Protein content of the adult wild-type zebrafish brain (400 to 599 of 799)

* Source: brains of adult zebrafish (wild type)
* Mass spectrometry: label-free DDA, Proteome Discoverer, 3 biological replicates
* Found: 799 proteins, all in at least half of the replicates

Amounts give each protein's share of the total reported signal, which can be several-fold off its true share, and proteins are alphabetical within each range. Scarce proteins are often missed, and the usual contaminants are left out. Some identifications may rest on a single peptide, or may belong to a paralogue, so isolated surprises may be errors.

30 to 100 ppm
* abcb7 Iron-sulfur clusters transporter ABCB7, mitochondrial
* adrm1b Proteasomal ubiquitin receptor ADRM1
* agk Acylglycerol kinase, mitochondrial
* ago3 Protein argonaute-3
* aldh8a1 2-aminomuconic semialdehyde dehydrogenase
* anks1b Ankyrin repeat and sterile alpha motif domain-containing protein 1B
* apmap Adipocyte plasma membrane-associated protein
* arl8ba ADP-ribosylation factor-like protein 8B-A
* armt1 Damage-control phosphatase ARMT1
* asrgl1 Isoaspartyl peptidase/L-asparaginase
* atg3 Ubiquitin-like-conjugating enzyme ATG3
* bcl7a B-cell CLL/lymphoma 7 protein family member A
* brox BRO1 domain-containing protein BROX
* ccdc43 Coiled-coil domain-containing protein 43
* ccnyl1 Cyclin-Y-like protein 1
* cd99l2 CD99 antigen-like protein 2
* cdr2l Cerebellar degeneration-related protein 2-like
* chchd4 Mitochondrial intermembrane space import and assembly protein 40
* chmp1a Charged multivesicular body protein 1a
* ciapin1 Anamorsin
* cntn5 Contactin-5
* copg2 Coatomer subunit gamma-2
* cops2 COP9 signalosome complex subunit 2
* cops3 COP9 signalosome complex subunit 3
* cops4 COP9 signalosome complex subunit 4
* coq5 2-methoxy-6-polyprenyl-1,4-benzoquinol methylase, mitochondrial
* cpsf6 Cleavage and polyadenylation specificity factor subunit 6
* ctdspl2a CTD small phosphatase-like protein 2-A
* cxadr Coxsackievirus and adenovirus receptor homolog
* cyb5r2 NADH-cytochrome b5 reductase 2
* ddi2 Protein DDI1 homolog 2
* denr Density-regulated protein
* dhrs7b Dehydrogenase/reductase SDR family member 7B
* dlgap1 Disks large-associated protein 1
* dtnbp1a Dysbindin-A
* dye Nuclear pore complex protein Nup93
* eif2s3 Eukaryotic translation initiation factor 2 subunit 3
* eif3ja Eukaryotic translation initiation factor 3 subunit J-A
* eif3jb Eukaryotic translation initiation factor 3 subunit J-B
* eif3k Eukaryotic translation initiation factor 3 subunit K
* eif3l Eukaryotic translation initiation factor 3 subunit L
* emc2 ER membrane protein complex subunit 2
* emc3 ER membrane protein complex subunit 3
* enoph1 Enolase-phosphatase E1
* eny2 Transcription and mRNA export factor ENY2
* erlin1 Erlin-1
* erlin2 Erlin-2
* fsd1 Fibronectin type III and SPRY domain-containing protein 1
* gatc Glutamyl-tRNA(Gln) amidotransferase subunit C, mitochondrial
* glyctk Glycerate kinase
* gpc1 Glypican-1
* grid2ip Delphilin
* grik2 Glutamate receptor ionotropic, kainate 2
* hist2h2l Histone H2B 3
* iba57 Iron-sulfur cluster assembly factor IBA57, mitochondrial
* il1rapl1a Interleukin-1 receptor accessory protein-like 1-A
* lancl1 Glutathione S-transferase LANCL1
* leg1b Protein leg1b
* lhpp Phospholysine phosphohistidine inorganic pyrophosphate phosphatase
* lnpkb Endoplasmic reticulum junction formation protein lunapark-B
* lyrm5a LYR motif-containing protein 5A
* LYRM7 Complex III assembly factor LYRM7
* magoh Protein mago nashi homolog
* meaf6 Chromatin modification-related protein MEAF6
* mecr Enoyl-[acyl-carrier-protein] reductase, mitochondrial
* micu1 Calcium uptake protein 1, mitochondrial
* mri1 Methylthioribose-1-phosphate isomerase
* mt-atp8 ATP synthase F(0) complex subunit 8
* mtap S-methyl-5'-thioadenosine phosphorylase
* mxc Interferon-induced GTP-binding protein MxC
* naa20 N-alpha-acetyltransferase 20
* nat14 Probable N-acetyltransferase 14
* nccrp1 F-box only protein 50
* ncln BOS complex subunit ncln
* ndel1b Nuclear distribution protein nudE-like 1-B
* npc2 NPC intracellular cholesterol transporter 2
* nup35 Nucleoporin NUP35
* nup88 Nucleoporin 88
* ociad1 OCIA domain-containing protein 1
* ogfod2 2-oxoglutarate and iron-dependent oxygenase domain-containing protein 2
* otof Otoferlin
* pafah1b1a Lissencephaly-1 homolog A
* parp1 Poly [ADP-ribose] polymerase 1
* pds5a Sister chromatid cohesion protein PDS5 homolog A
* pef1 Peflin
* phactr4b Phosphatase and actin regulator 4B
* pip4k2c Phosphatidylinositol 5-phosphate 4-kinase type-2 gamma
* plppr1 Phospholipid phosphatase-related protein type 1
* pou4f3 POU domain, class 4, transcription factor 3
* ppp2r2d Serine/threonine-protein phosphatase 2A 55 kDa regulatory subunit B delta isoform
* prkci Protein kinase C iota type
* ptcd3 Small ribosomal subunit protein mS39
* pter N-acetyltaurine hydrolase
* pth2 Tuberoinfundibular peptide of 39 residues
* puf60b Poly(U)-binding-splicing factor PUF60-B
* pycard Apoptosis-associated speck-like protein containing a CARD
* pym1 Partner of Y14 and mago
* rad21a Double-strand-break repair protein rad21 homolog A
* rbm4.1 RNA-binding protein 4.1
* rbmx RNA-binding motif protein, X chromosome
* relch RAB11-binding protein RELCH homolog
* rhoad Rho-related GTP-binding protein RhoA-D
* rnasekb Ribonuclease kappa-B
* rnf213b E3 ubiquitin-protein ligase rnf213-beta
* rnps1 RNA-binding protein with serine-rich domain 1
* rpl10 Large ribosomal subunit protein uL16
* rpl36a Large ribosomal subunit protein eL42
* rps6ka6 Ribosomal protein S6 kinase alpha-6
* rsad2 S-adenosylmethionine-dependent nucleotide dehydratase RSAD2
* ruvbl1 RuvB-like 1
* ruvbl2 RuvB-like 2
* sae1 SUMO-activating enzyme subunit 1
* sarm1 NAD(+) hydrolase SARM1
* sco2 Protein SCO2 homolog, mitochondrial
* scocb Short coiled-coil protein B
* scrn3 Secernin-3
* sdhdb Succinate dehydrogenase [ubiquinone] cytochrome b small subunit B, mitochondrial
* sec61al1 Protein transport protein Sec61 subunit alpha-like 1
* selenof Selenoprotein F
* Selenom Selenoprotein M
* sephs1 Selenide, water dikinase 1
* si:ch211-105d11.2 Uncharacterized protein C18orf19 homolog A
* sirt5 NAD-dependent protein deacylase sirtuin-5, mitochondrial
* slc25a1b Tricarboxylate transport protein B, mitochondrial
* slc25a46 Mitochondrial outer membrane protein SLC25A46
* slc7a14a Probable cationic amino acid transporter
* smap Small acidic protein
* smndc1 Survival of motor neuron-related-splicing factor 30
* smu1 WD40 repeat-containing protein SMU1
* snrpc U1 small nuclear ribonucleoprotein C
* spag7 Sperm-associated antigen 7 homolog
* srgap2 SLIT-ROBO Rho GTPase-activating protein 2
* stm Protein starmaker
* sult6b1 Sulfotransferase 6B1
* sumo1 Small ubiquitin-related modifier 1
* sumo2 Small ubiquitin-related modifier 2
* supt6h Transcription elongation factor SPT6
* syf2 Pre-mRNA-splicing factor syf2
* tmem11 Transmembrane protein 11, mitochondrial
* tmem160 Transmembrane protein 160
* uap1l1 UDP-N-acetylhexosamine pyrophosphorylase-like protein 1
* ube2ib SUMO-conjugating enzyme UBC9-B
* ufc1 Ubiquitin-fold modifier-conjugating enzyme 1
* urod Uroporphyrinogen decarboxylase
* vma21 Vacuolar ATPase assembly integral membrane protein vma21
* vps29 Vacuolar protein sorting-associated protein 29
* washc5 WASH complex subunit 5
* wu:fa18f11 Uncharacterized protein C1orf198 homolog
* zc2hc1a Zinc finger C2HC domain-containing protein 1A
* zfr Zinc finger RNA-binding protein
* zgc:136864 UPF0390 protein zgc136864
* zgc:65873 UPF0690 protein C1orf52 homolog
* zgc:77058 UPF0461 protein C5orf24 homolog

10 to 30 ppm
* abhd12 Lysophosphatidylserine lipase ABHD12
* abtb3a Ankyrin repeat- and BTB/POZ domain-containing protein 3-A
* actba Actin, cytoplasmic 1
* aldh9a1b 4-trimethylaminobutyraldehyde dehydrogenase B
* arih1 E3 ubiquitin-protein ligase arih1
* Bag6 Large proline-rich protein BAG6
* chmp1b Charged multivesicular body protein 1b
* cnpy3 Protein canopy homolog 3
* csnk1da Casein kinase I isoform delta-A
* dnajc19 Mitochondrial import inner membrane translocase subunit TIM14
* epha3 Ephrin type-A receptor 3
* faah2a Fatty-acid amide hydrolase 2-A
* fabp10a Fatty acid-binding protein 10-A, liver basic
* fgfr1op2 FGFR1 oncogene partner 2 homolog
* fip1l1 Pre-mRNA 3'-end-processing factor FIP1
* flad1 FAD synthase
* get1 Guided entry of tail-anchored proteins factor 1
* golga2 Golgin subfamily A member 2
* gpatch11 G patch domain-containing protein 11
* hdgfl2 Hepatoma-derived growth factor-related protein 2
* jam3b Junctional adhesion molecule 3B
* lmbrd2b G-protein coupled receptor-associated protein LMBRD2B
* mcts1 Malignant T-cell-amplified sequence 1
* med30 Mediator of RNA polymerase II transcription subunit 30
* mt-nd3 NADH-ubiquinone oxidoreductase chain 3
* naxd ATP-dependent (S)-NAD(P)H-hydrate dehydratase
* nrn1 Neuritin
* nrxn3b Neurexin-3b
* phf2 Lysine-specific demethylase phf2
* phf8 Histone lysine demethylase PHF8
* pitrm1 Presequence protease, mitochondrial
* psmd11b 26S proteasome non-ATPase regulatory subunit 11B
* pyya Peptide YY-A
* rab18b Ras-related protein Rab-18-B
* rilpl1 RILP-like protein 1
* rpe65c Retinal Mueller cells isomerohydrolase
* sec22ba Vesicle-trafficking protein SEC22b-A
* sec23a Protein transport protein Sec23A
* setd3 Actin-histidine N-methyltransferase
* src Proto-oncogene tyrosine-protein kinase Src
* supt5h Transcription elongation factor SPT5
* tsfm Elongation factor Ts, mitochondrial
* vps26bl Vacuolar protein sorting-associated protein 26B-like
* wdr26 WD repeat-containing protein 26
* wdr48 WD repeat-containing protein 48
* zc3h15 Zinc finger CCCH domain-containing protein 15
* zdhhc17 Palmitoyltransferase ZDHHC17